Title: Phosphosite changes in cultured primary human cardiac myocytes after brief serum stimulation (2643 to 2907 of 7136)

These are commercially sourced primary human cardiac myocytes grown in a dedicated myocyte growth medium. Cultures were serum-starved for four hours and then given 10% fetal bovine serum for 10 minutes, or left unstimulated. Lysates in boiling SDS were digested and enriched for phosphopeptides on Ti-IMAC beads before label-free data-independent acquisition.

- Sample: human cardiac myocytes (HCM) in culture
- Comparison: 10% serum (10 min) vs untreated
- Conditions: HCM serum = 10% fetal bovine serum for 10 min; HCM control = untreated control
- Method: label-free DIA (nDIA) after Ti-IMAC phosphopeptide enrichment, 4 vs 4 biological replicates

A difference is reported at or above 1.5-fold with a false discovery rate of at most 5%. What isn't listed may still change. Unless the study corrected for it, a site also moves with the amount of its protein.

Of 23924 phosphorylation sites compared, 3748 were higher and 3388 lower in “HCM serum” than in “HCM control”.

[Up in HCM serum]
gene,residue,accession,name,fold change,same direction in
DENND2B,S322,P78524,DENN domain-containing protein 2B,4.4-fold,4/4
AHNAK,S5099,Q09666,Neuroblast differentiation-associated protein AHNAK,4.4-fold,4/4
SH3RF1,S532,Q7Z6J0,E3 ubiquitin-protein ligase SH3RF1,4.4-fold,4/4
ZHX1,S202,Q9UKY1,Zinc fingers and homeoboxes protein 1,4.4-fold,4/4
FRMD4A,S852,Q9P2Q2,FERM domain-containing protein 4A,4.4-fold,4/4
CRY1,S568,Q16526,Cryptochrome-1,4.4-fold,4/4
AMPD2,S43,Q01433,AMP deaminase 2,4.4-fold,4/4
UPF1,S925,Q92900,Regulator of nonsense transcripts 1,4.4-fold,4/4
COL5A2,S451,P05997,Collagen alpha-2(V) chain,4.4-fold,4/4
DNM1L,S548,O00429,Dynamin-1-like protein,4.4-fold,4/4
PSD3,S376,Q9NYI0,PH and SEC7 domain-containing protein 3,4.4-fold,4/4
ABL1,S977,P00519,Tyrosine-protein kinase ABL1,4.3-fold,4/4
TRAPPC12,S182,Q8WVT3,Trafficking protein particle complex subunit 12,4.3-fold,4/4
CDC42,T161,P60953,Cell division control protein 42 homolog,4.3-fold,4/4
ZBTB11,S511,O95625,Zinc finger and BTB domain-containing protein 11,4.3-fold,4/4
PAG1,S61,Q9NWQ8,Phosphoprotein associated with glycosphingolipid-enriched microdomains 1,4.3-fold,4/4
AFDN,T1815,P55196,Afadin,4.3-fold,4/4
EIF2B4,T86,Q9UI10,Translation initiation factor eIF2B subunit delta,4.3-fold,4/4
HCFC1,S598,P51610,Host cell factor 1,4.3-fold,4/4
ARHGEF7,S694,Q14155,Rho guanine nucleotide exchange factor 7,4.3-fold,4/4
DENND4C,S1225,Q5VZ89,DENN domain-containing protein 4C,4.3-fold,4/4
DNAJB2,S168,P25686,DnaJ homolog subfamily B member 2,4.3-fold,4/4
UBAP2L,T863,Q14157,Ubiquitin-associated protein 2-like,4.3-fold,4/4
FARP1,S514,Q9Y4F1,"FERM, ARHGEF and pleckstrin domain-containing protein 1",4.3-fold,4/4
STUB1,S236,Q9UNE7,E3 ubiquitin-protein ligase CHIP,4.3-fold,4/4
RIN3,S850,Q8TB24,Ras and Rab interactor 3,4.3-fold,4/4
ARHGEF6,S613,Q15052,Rho guanine nucleotide exchange factor 6,4.3-fold,4/4
PTPRG,S1182,P23470,Receptor-type tyrosine-protein phosphatase gamma,4.3-fold,4/4
PNPLA6,S372,Q8IY17,Patatin-like phospholipase domain-containing protein 6,4.3-fold,4/4
KDM3B,S766,Q7LBC6,Lysine-specific demethylase 3B,4.3-fold,4/4
RBM33,T946,Q96EV2,RNA-binding protein 33,4.3-fold,4/4
AHNAK,S1571,Q09666,Neuroblast differentiation-associated protein AHNAK,4.3-fold,4/4
TENT2,S116,Q6PIY7,Poly(A) RNA polymerase GLD2,4.3-fold,4/4
BLTP3A,T282,Q6BDS2,Bridge-like lipid transfer protein family member 3A,4.3-fold,4/4
RTF1,S697,Q92541,RNA polymerase-associated protein RTF1 homolog,4.3-fold,4/4
AGAP1,S605,Q9UPQ3,"Arf-GAP with GTPase, ANK repeat and PH domain-containing protein 1",4.3-fold,4/4
SHB,Y268,Q15464,SH2 domain-containing adapter protein B,4.3-fold,4/4
USP5,T623,P45974,Ubiquitin carboxyl-terminal hydrolase 5,4.3-fold,4/4
SUGP2,S96,Q8IX01,SURP and G-patch domain-containing protein 2,4.3-fold,4/4
KIF15,S1141,Q9NS87,Kinesin-like protein KIF15,4.3-fold,4/4
ARHGEF11,T1462,O15085,Rho guanine nucleotide exchange factor 11,4.3-fold,4/4
SECISBP2L,S425,Q93073,Selenocysteine insertion sequence-binding protein 2-like,4.3-fold,4/4
FRS2,S354,Q8WU20,Fibroblast growth factor receptor substrate 2,4.3-fold,4/4
TNIP1,T623,Q15025,TNFAIP3-interacting protein 1,4.3-fold,4/4
TNS1,S974,Q9HBL0,Tensin-1,4.3-fold,4/4
STMN1,S25,P16949,Stathmin,4.3-fold,4/4
CARD6,S119,Q9BX69,Caspase recruitment domain-containing protein 6,4.3-fold,4/4
ADAR,T601,P55265,Double-stranded RNA-specific adenosine deaminase,4.3-fold,4/4
MTCL2,S1558,O94964,Microtubule cross-linking factor 2,4.3-fold,4/4
TMEM263,S77,Q8WUH6,Transmembrane protein 263,4.3-fold,4/4
EPS8,S203,Q12929,Epidermal growth factor receptor kinase substrate 8,4.3-fold,4/4
SYNE2,S4136,Q8WXH0,Nesprin-2,4.2-fold,4/4
AASDH,S724,Q4L235,Beta-alanine-activating enzyme,4.2-fold,4/4
KATNIP,S790,O60303,Katanin-interacting protein,4.2-fold,4/4
CPEB2,S191,Q7Z5Q1,Cytoplasmic polyadenylation element-binding protein 2,4.2-fold,4/4
CASKIN2,S471,Q8WXE0,Caskin-2,4.2-fold,4/4
HTT,S1874,P42858,Huntingtin,4.2-fold,4/4
TMPO,S310,P42166,"Lamina-associated polypeptide 2, isoform alpha",4.2-fold,4/4
MELK,S336,Q14680,Maternal embryonic leucine zipper kinase,4.2-fold,4/4
FGD1,S205,P98174,"FYVE, RhoGEF and PH domain-containing protein 1",4.2-fold,4/4
RIC1,S1037,Q4ADV7,Guanine nucleotide exchange factor subunit RIC1,4.2-fold,4/4
DMTN,S105,Q08495,Dematin,4.2-fold,4/4
RAPH1,S1047,Q70E73,Ras-associated and pleckstrin homology domains-containing protein 1,4.2-fold,4/4
ARHGEF7,S703,Q14155,Rho guanine nucleotide exchange factor 7,4.2-fold,4/4
MGA,S1195,Q8IWI9,MAX gene-associated protein,4.2-fold,4/4
NCOR2,S67,Q9Y618,Nuclear receptor corepressor 2,4.2-fold,4/4
MORC3,S514,Q14149,MORC family CW-type zinc finger protein 3,4.2-fold,4/4
ANLN,S485,Q9NQW6,Anillin,4.2-fold,4/4
PHF3,S1898,Q92576,PHD finger protein 3,4.2-fold,4/4
MSL1,S205,Q68DK7,Male-specific lethal 1 homolog,4.2-fold,4/4
LMO7,S991,Q8WWI1,LIM domain only protein 7,4.2-fold,4/4
AHNAK,S521,Q09666,Neuroblast differentiation-associated protein AHNAK,4.2-fold,4/4
TAF6,S532,P49848,Transcription initiation factor TFIID subunit 6,4.2-fold,4/4
COL4A1,S656,P02462,Collagen alpha-1(IV) chain,4.2-fold,4/4
PRPF6,T180,O94906,Pre-mRNA-processing factor 6,4.2-fold,4/4
PIP4K2B,S17,P78356,Phosphatidylinositol 5-phosphate 4-kinase type-2 beta,4.2-fold,4/4
IL4R,S355,P24394,Interleukin-4 receptor subunit alpha,4.2-fold,4/4
TJP1,S1065,Q07157,Tight junction protein 1,4.2-fold,4/4
CEP170,T920,Q5SW79,Centrosomal protein of 170 kDa,4.2-fold,4/4
SNX2,T104,O60749,Sorting nexin-2,4.2-fold,4/4
ZNF337,S148,Q9Y3M9,Zinc finger protein 337,4.2-fold,4/4
ELK1,T417,P19419,ETS domain-containing protein Elk-1,4.2-fold,4/4
MSTO1,S143,Q9BUK6,Protein misato homolog 1,4.1-fold,4/4
MAP2K2,S295,P36507,Dual specificity mitogen-activated protein kinase kinase 2,4.1-fold,4/4
SETD1B,T276,Q9UPS6,Histone-lysine N-methyltransferase SETD1B,4.1-fold,4/4
RSBN1L,S536,Q6PCB5,Lysine-specific demethylase RSBN1L,4.1-fold,4/4
SLC39A6,S478,Q13433,Zinc transporter ZIP6,4.1-fold,4/4
TGFB1I1,S153,O43294,Transforming growth factor beta-1-induced transcript 1 protein,4.1-fold,4/4
UNKL,S465,Q9H9P5,Putative E3 ubiquitin-protein ligase UNKL,4.1-fold,4/4
EIF4G2,T385,P78344,Eukaryotic translation initiation factor 4 gamma 2,4.1-fold,4/4
TCF4,S92,P15884,Transcription factor 4,4.1-fold,4/4
RNF10,S5,Q8N5U6,E3 ubiquitin-protein ligase RNF10,4.1-fold,4/4
PLCG1,Y1253,P19174,"1-phosphatidylinositol 4,5-bisphosphate phosphodiesterase gamma-1",4.1-fold,4/4
TMX1,S226,Q9H3N1,Thioredoxin-related transmembrane protein 1,4.1-fold,4/4
POM121C,S674,A8CG34,Nuclear envelope pore membrane protein POM 121C,4.1-fold,4/4
RASGRP1,S694,O95267,RAS guanyl-releasing protein 1,4.1-fold,4/4
PAPOLG,S525,Q9BWT3,Poly(A) polymerase gamma,4.1-fold,4/4
MAML3,S370,Q96JK9,Mastermind-like protein 3,4.1-fold,4/4
ZSWIM8,S1172,A7E2V4,Zinc finger SWIM domain-containing protein 8,4.1-fold,4/4
CSNK1G3,S392,Q9Y6M4,Casein kinase I isoform gamma-3,4.1-fold,4/4
PHACTR4,S427,Q8IZ21,Phosphatase and actin regulator 4,4.1-fold,4/4
PRRC2A,S1004,P48634,Protein PRRC2A,4.1-fold,4/4
MATR3,T150,P43243,Matrin-3,4.1-fold,4/4
ANKHD1,Y1661,Q8IWZ3,Ankyrin repeat and KH domain-containing protein 1,4.1-fold,4/4
RUNX1T1,T595,Q06455,Protein CBFA2T1,4.1-fold,4/4
TP53BP1,S507,Q12888,TP53-binding protein 1,4.1-fold,4/4
EFNB1,Y343,P98172,Ephrin-B1,4.1-fold,4/4
TRIOBP,S2091,Q9H2D6,TRIO and F-actin-binding protein,4.1-fold,4/4
RPS6KA4,S678,O75676,Ribosomal protein S6 kinase alpha-4,4.1-fold,4/4
CCAR2,S124,Q8N163,Cell cycle and apoptosis regulator protein 2,4.1-fold,4/4
PRKD3,S216,O94806,Serine/threonine-protein kinase D3,4.1-fold,4/4
MAPK14,T180,Q16539,Mitogen-activated protein kinase 14,4.1-fold,4/4
SIN3A,T284,Q96ST3,Paired amphipathic helix protein Sin3a,4.1-fold,4/4
TACC1,S276,O75410,Transforming acidic coiled-coil-containing protein 1,4.1-fold,4/4
FAM83H,S850,Q6ZRV2,Protein FAM83H,4.1-fold,4/4
DENND4A,S1281,Q7Z401,C-myc promoter-binding protein,4.1-fold,4/4
RAPGEF6,S1179,Q8TEU7,Rap guanine nucleotide exchange factor 6,4.1-fold,4/4
MAP4K3,T458,Q8IVH8,Mitogen-activated protein kinase kinase kinase kinase 3,4.1-fold,4/4
UBAP2L,T844,Q14157,Ubiquitin-associated protein 2-like,4.1-fold,4/4
ZNF444,S232,Q8N0Y2,Zinc finger protein 444,4.1-fold,4/4
ARHGAP21,S57,Q5T5U3,Rho GTPase-activating protein 21,4.1-fold,4/4
PDGFRA,Y958,P16234,Platelet-derived growth factor receptor alpha,4.1-fold,4/4
KAT6B,S355,Q8WYB5,Histone acetyltransferase KAT6B,4-fold,4/4
PPP6R1,S759,Q9UPN7,Serine/threonine-protein phosphatase 6 regulatory subunit 1,4-fold,4/4
ANKLE2,S807,Q86XL3,Ankyrin repeat and LEM domain-containing protein 2,4-fold,4/4
PLEKHA4,S675,Q9H4M7,Pleckstrin homology domain-containing family A member 4,4-fold,4/4
METTL3,S219,Q86U44,N(6)-adenosine-methyltransferase catalytic subunit METTL3,4-fold,4/4
EEIG1,S311,Q5T9C2,Early estrogen-induced gene 1 protein,4-fold,4/4
RFTN1,S241,Q14699,Raftlin,4-fold,4/4
LRRC41,S276,Q15345,Leucine-rich repeat-containing protein 41,4-fold,4/4
TRRAP,S2077,Q9Y4A5,Transformation/transcription domain-associated protein,4-fold,4/4
AHNAK2,S5542,Q8IVF2,Protein AHNAK2,4-fold,4/4
MICAL1,S858,Q8TDZ2,[F-actin]-monooxygenase MICAL1,4-fold,4/4

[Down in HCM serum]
gene name,residue,accession,protein name,fold change,same direction in
FOXO3,S7,O43524,Forkhead box protein O3,3.7-fold,4/4
FLNC,S1540,Q14315,Filamin-C,3.7-fold,4/4
SYTL4,S74,Q96C24,Synaptotagmin-like protein 4,3.7-fold,4/4
PARP4,S1223,Q9UKK3,Protein mono-ADP-ribosyltransferase PARP4,3.7-fold,4/4
CEP170,T1091,Q5SW79,Centrosomal protein of 170 kDa,3.7-fold,4/4
NR4A2,S250,P43354,Nuclear receptor subfamily 4 group A member 2,3.7-fold,4/4
KLF10,S206,Q13118,Krueppel-like factor 10,3.7-fold,4/4
WASHC2A,T331,Q641Q2,WASH complex subunit 2A,3.7-fold,4/4
ARHGAP45,S23,Q92619,Rho GTPase-activating protein 45,3.7-fold,4/4
ARHGEF28,T748,Q8N1W1,Rho guanine nucleotide exchange factor 28,3.7-fold,4/4
PKM,S55,P14618,Pyruvate kinase PKM,3.7-fold,4/4
AHNAK2,S5435,Q8IVF2,Protein AHNAK2,3.7-fold,4/4
HELZ2,T2266,Q9BYK8,3'-5' exoribonuclease HELZ2,3.7-fold,4/4
HIVEP2,S771,P31629,Transcription factor HIVEP2,3.7-fold,4/4
CEP72,S237,Q9P209,Centrosomal protein of 72 kDa,3.7-fold,4/4
EPN1,S536,Q9Y6I3,Epsin-1,3.7-fold,4/4
CCNB2,S92,O95067,G2/mitotic-specific cyclin-B2,3.7-fold,4/4
NFIB,S265,O00712,Nuclear factor 1 B-type,3.7-fold,4/4
SPTAN1,T2095,Q13813,"Spectrin alpha chain, non-erythrocytic 1",3.7-fold,4/4
MGRN1,Y248,O60291,E3 ubiquitin-protein ligase MGRN1,3.7-fold,4/4
CEP43,T234,O95684,Centrosomal protein 43,3.7-fold,4/4
DEPTOR,S244,Q8TB45,DEP domain-containing mTOR-interacting protein,3.7-fold,4/4
NAA30,S89,Q147X3,N-alpha-acetyltransferase 30,3.6-fold,4/4
ACTMAP,S14,Q5BKX5,Actin maturation protease,3.6-fold,4/4
KDM6A,S769,O15550,Lysine-specific demethylase 6A,3.6-fold,4/4
ABCC5,S67,O15440,ATP-binding cassette sub-family C member 5,3.6-fold,4/4
PLEKHG2,S1220,Q9H7P9,Pleckstrin homology domain-containing family G member 2,3.6-fold,4/4
ERCC5,S318,P28715,DNA excision repair protein ERCC-5,3.6-fold,4/4
UBA5,S358,Q9GZZ9,Ubiquitin-like modifier-activating enzyme 5,3.6-fold,4/4
NAV3,S1190,Q8IVL0,Neuron navigator 3,3.6-fold,4/4
BNC2,S515,Q6ZN30,Zinc finger protein basonuclin-2,3.6-fold,4/4
CRYBG1,S549,Q9Y4K1,Beta/gamma crystallin domain-containing protein 1,3.6-fold,4/4
WIPF1,S91,O43516,WAS/WASL-interacting protein family member 1,3.6-fold,4/4
MRTFB,T51,Q9ULH7,Myocardin-related transcription factor B,3.6-fold,4/4
PIAS1,S485,O75925,E3 SUMO-protein ligase PIAS1,3.6-fold,4/4
CNOT4,S324,O95628,CCR4-NOT transcription complex subunit 4,3.6-fold,4/4
NEK9,S944,Q8TD19,Serine/threonine-protein kinase Nek9,3.6-fold,4/4
ITSN1,S986,Q15811,Intersectin-1,3.6-fold,4/4
PLEKHA5,S382,Q9HAU0,Pleckstrin homology domain-containing family A member 5,3.6-fold,4/4
SHB,T172,Q15464,SH2 domain-containing adapter protein B,3.6-fold,4/4
ULK1,S736,O75385,Serine/threonine-protein kinase ULK1,3.6-fold,4/4
LIMCH1,S718,Q9UPQ0,LIM and calponin homology domains-containing protein 1,3.6-fold,4/4
BLTP1,S4308,Q2LD37,Bridge-like lipid transfer protein family member 1,3.6-fold,4/4
TSC1,S584,Q92574,Hamartin,3.6-fold,4/4
NRBP2,T411,Q9NSY0,Nuclear receptor-binding protein 2,3.6-fold,4/4
ANK3,S3575,Q12955,Ankyrin-3,3.6-fold,4/4
FAS,S333,P25445,Tumor necrosis factor receptor superfamily member 6,3.6-fold,4/4
PHLPP2,S1119,Q6ZVD8,PH domain leucine-rich repeat-containing protein phosphatase 2,3.6-fold,4/4
KMT2D,T1803,O14686,Histone-lysine N-methyltransferase 2D,3.6-fold,4/4
ANKRD11,S103,Q6UB99,Ankyrin repeat domain-containing protein 11,3.6-fold,4/4
FGD1,S149,P98174,"FYVE, RhoGEF and PH domain-containing protein 1",3.6-fold,4/4
SIPA1L1,S1412,O43166,Signal-induced proliferation-associated 1-like protein 1,3.6-fold,4/4
KIAA0930,S324,Q6ICG6,Uncharacterized protein KIAA0930,3.6-fold,4/4
KLF12,Y197,Q9Y4X4,Krueppel-like factor 12,3.6-fold,4/4
MYLK,S391,Q15746,"Myosin light chain kinase, smooth muscle",3.6-fold,4/4
LRCH4,S281,O75427,Leucine-rich repeat and calponin homology domain-containing protein 4,3.6-fold,4/4
DAB2,S394,P98082,Disabled homolog 2,3.6-fold,4/4
ZBTB21,S422,Q9ULJ3,Zinc finger and BTB domain-containing protein 21,3.6-fold,4/4
UCK1,Y187,Q9HA47,Uridine-cytidine kinase 1,3.5-fold,4/4
XRCC4,S260,Q13426,DNA repair protein XRCC4,3.5-fold,4/4
DVL3,T695,Q92997,Segment polarity protein dishevelled homolog DVL-3,3.5-fold,4/4
KANK2,S381,Q63ZY3,KN motif and ankyrin repeat domain-containing protein 2,3.5-fold,4/4
TNRC18,S611,O15417,Trinucleotide repeat-containing gene 18 protein,3.5-fold,4/4
MARK2,S498,Q7KZI7,Serine/threonine-protein kinase MARK2,3.5-fold,4/4
DMXL1,S2417,Q9Y485,DmX-like protein 1,3.5-fold,4/4
MYO9A,S2425,B2RTY4,Unconventional myosin-IXa,3.5-fold,4/4
MAMLD1,S465,Q13495,Mastermind-like domain-containing protein 1,3.5-fold,4/4
PBK,S19,Q96KB5,Lymphokine-activated killer T-cell-originated protein kinase,3.5-fold,4/4
AKAP13,S2728,Q12802,A-kinase anchor protein 13,3.5-fold,4/4
YKT6,T117,O15498,Synaptobrevin homolog YKT6,3.5-fold,4/4
CDCA8,T106,Q53HL2,Borealin,3.5-fold,4/4
SOS1,T1263,Q07889,Son of sevenless homolog 1,3.5-fold,4/4
AKT1S1,S92,Q96B36,Proline-rich AKT1 substrate 1,3.5-fold,4/4
ANKS1A,S870,Q92625,Ankyrin repeat and SAM domain-containing protein 1A,3.5-fold,4/4
AXIN2,S70,Q9Y2T1,Axin-2,3.5-fold,4/4
MARK4,S423,Q96L34,MAP/microtubule affinity-regulating kinase 4,3.5-fold,4/4
ZNF318,T161,Q5VUA4,Zinc finger protein 318,3.5-fold,4/4
MAT2B,S282,Q9NZL9,Methionine adenosyltransferase 2 subunit beta,3.5-fold,4/4
ATG16L1,S278,Q676U5,Autophagy-related protein 16-1,3.5-fold,4/4
KCNQ5,S466,Q9NR82,Potassium voltage-gated channel subfamily KQT member 5,3.5-fold,4/4
EMCN,T242 and/or T245,Q9ULC0,Endomucin,3.5-fold,4/4
SPECC1,S112,Q5M775,Cytospin-B,3.5-fold,4/4
PRRT3,S874,Q5FWE3,Proline-rich transmembrane protein 3,3.5-fold,4/4
NEK4,S639,P51957,Serine/threonine-protein kinase Nek4,3.5-fold,4/4
RC3H1,S690,Q5TC82,Roquin-1,3.5-fold,4/4
MICAL2,S643,O94851,[F-actin]-monooxygenase MICAL2,3.5-fold,4/4
PAXX,S5,Q9BUH6,Protein PAXX,3.5-fold,4/4
GTF2IRD2,S516,Q86UP8,General transcription factor II-I repeat domain-containing protein 2A,3.5-fold,4/4
RC3H1,S1044,Q5TC82,Roquin-1,3.5-fold,4/4
NAV3,T1092,Q8IVL0,Neuron navigator 3,3.5-fold,4/4
XIAP,S406,P98170,E3 ubiquitin-protein ligase XIAP,3.5-fold,4/4
ARID3A,S362,Q99856,AT-rich interactive domain-containing protein 3A,3.5-fold,4/4
ATP8B1,T1242,O43520,Phospholipid-transporting ATPase IC,3.5-fold,4/4
FRMD5,S351,Q7Z6J6,FERM domain-containing protein 5,3.5-fold,4/4
UHRF2,S667,Q96PU4,E3 ubiquitin-protein ligase UHRF2,3.5-fold,4/4
SIK3,S626,Q9Y2K2,Serine/threonine-protein kinase SIK3,3.5-fold,4/4
ACTL6A,S86,O96019,Actin-like protein 6A,3.5-fold,4/4
APBB1,S517,O00213,Amyloid beta precursor protein binding family B member 1,3.5-fold,4/4
MAP2K4,S26,P45985,Dual specificity mitogen-activated protein kinase kinase 4,3.5-fold,4/4
ADD2,T711,P35612,Beta-adducin,3.5-fold,4/4
BCAR3,S375,O75815,Breast cancer anti-estrogen resistance protein 3,3.5-fold,4/4
NPHP4,S862,O75161,Nephrocystin-4,3.5-fold,4/4
XKR5,S647,Q6UX68,XK-related protein 5,3.5-fold,4/4
SEPTIN9,T142,Q9UHD8,Septin-9,3.5-fold,4/4
DIDO1,T1256,Q9BTC0,Death-inducer obliterator 1,3.5-fold,4/4
TRPM7,S1463,Q96QT4,Transient receptor potential cation channel subfamily M member 7,3.5-fold,4/4
NEK9,T886,Q8TD19,Serine/threonine-protein kinase Nek9,3.4-fold,4/4
PTPRA,S204,P18433,Receptor-type tyrosine-protein phosphatase alpha,3.4-fold,4/4
RNF19A,S69,Q9NV58,E3 ubiquitin-protein ligase RNF19A,3.4-fold,4/4
NUAK2,S523,Q9H093,NUAK family SNF1-like kinase 2,3.4-fold,4/4
TRIOBP,S1955,Q9H2D6,TRIO and F-actin-binding protein,3.4-fold,4/4
BAG3,S289,O95817,BAG family molecular chaperone regulator 3,3.4-fold,4/4
BAG3,T285,O95817,BAG family molecular chaperone regulator 3,3.4-fold,4/4
SEC14L1,S648,Q92503,SEC14-like protein 1,3.4-fold,4/4
CCDC61,S376,Q9Y6R9,Centrosomal protein CCDC61,3.4-fold,4/4
HRH1,S255,P35367,Histamine H1 receptor,3.4-fold,4/4
AHNAK,S501,Q09666,Neuroblast differentiation-associated protein AHNAK,3.4-fold,4/4
ANKS1A,S647,Q92625,Ankyrin repeat and SAM domain-containing protein 1A,3.4-fold,4/4
FARP1,S403,Q9Y4F1,"FERM, ARHGEF and pleckstrin domain-containing protein 1",3.4-fold,4/4
UBR1,S1038,Q8IWV7,E3 ubiquitin-protein ligase UBR1,3.4-fold,4/4
SH3BP1,S581,Q9Y3L3,SH3 domain-binding protein 1,3.4-fold,4/4
SYNJ2,S1124,O15056,Synaptojanin-2,3.4-fold,4/4
WNK1,S382,Q9H4A3,Serine/threonine-protein kinase WNK1,3.4-fold,4/4
KMT2D,S4849,O14686,Histone-lysine N-methyltransferase 2D,3.4-fold,4/4
GPBP1L1,S274,Q9HC44,Vasculin-like protein 1,3.4-fold,4/4
DCP1A,T531,Q9NPI6,mRNA-decapping enzyme 1A,3.4-fold,4/4
CNK3/IPCEF1,S325,G9CGD6,CNK3/IPCEF1 fusion protein,3.4-fold,4/4
TNKS1BP1,T1282,Q9C0C2,182 kDa tankyrase-1-binding protein,3.4-fold,4/4
SLC30A1,S468,Q9Y6M5,Proton-coupled zinc antiporter SLC30A1,3.4-fold,4/4
KLHL22,T605,Q53GT1,Kelch-like protein 22,3.4-fold,4/4
CTNND1,S171,O60716,Catenin delta-1,3.4-fold,4/4
EEA1,S356,Q15075,Early endosome antigen 1,3.4-fold,4/4